**Drosophila melanogaster ncd – Protein claret segregational**

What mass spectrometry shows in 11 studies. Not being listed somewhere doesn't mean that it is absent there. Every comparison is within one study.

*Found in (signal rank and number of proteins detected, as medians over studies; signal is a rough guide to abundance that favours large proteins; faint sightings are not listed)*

- S2R+ cells [rank 320 of 4200 (1 study)]
- S2 cells [rank 540 of 1400 (1 study)]
- S2 cells (Drosophila melanogaster with Cricket paralysis virus) [rank 550 of 1400 (1 study)]
- preblastoderm embryo extract [rank 980 of 2500 (1 study)]
- testis [rank 3900 of 5700 (1 study)]

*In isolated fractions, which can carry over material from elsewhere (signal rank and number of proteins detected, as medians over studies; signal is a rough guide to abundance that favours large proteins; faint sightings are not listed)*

- Kc167 cells, nucleus [rank 290 of 3600 (1 study)]
- S2 cells, lipid droplets [rank 320 of 4100 (1 study)]
- L2-4 cells, final pellet [rank 560 of 3300 (1 study)]
- L2-4 cells, chromatin [rank 750 of 3400 (1 study)]
- embryo, nucleus [rank 920 of 3600 (1 study)]

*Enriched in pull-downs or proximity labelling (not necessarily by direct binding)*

- oligo-dT polyA+ RNA pull-downs from Drosophila S2 cells; UV crosslinked vs non-crosslinked: 4.5x (n=3)
- anti-FLAG pull-downs from Drosophila melanogaster S2 cells; Flag-Blanks pull-down vs untagged parental cells: quantified only in Flag-Blanks (n=3)
- anti-HA pull-downs from wing imaginal discs of third-instar Drosophila melanogaster larvae; SmD3::HA pull-down vs no-tag control: 5.6x (n=4)